## putative alcohol dehydrogenase class iii (A0A131Y077) in Ixodes ricinus

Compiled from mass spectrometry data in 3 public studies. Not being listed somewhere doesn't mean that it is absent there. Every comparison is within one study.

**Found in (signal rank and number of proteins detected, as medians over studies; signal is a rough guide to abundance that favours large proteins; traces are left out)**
midgut [rank 210 of 800 (3 studies, 150 to 230)]

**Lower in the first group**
midgut of adult female Ixodes ricinus ticks; 5 days of feeding vs unfed: 6.5x (n=3)
midgut of adult female Ixodes ricinus ticks; 4 days after detachment vs unfed: 5.2x (n=3)
midgut of adult female Ixodes ricinus ticks; 6 days after detachment vs unfed: 3.7x (n=3)
midgut of adult female Ixodes ricinus ticks; 11 days after detachment vs unfed: 2.7x (n=3)